LPC 20:1_0:0

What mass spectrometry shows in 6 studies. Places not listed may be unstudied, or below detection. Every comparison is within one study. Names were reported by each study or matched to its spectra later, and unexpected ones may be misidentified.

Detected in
blood plasma (Homo sapiens)	2 studies
head (Drosophila melanogaster)	1 study
U2OS cells (Homo sapiens)	1 study
blood serum (Mus musculus)	1 study
blood plasma (Mus musculus)	1 study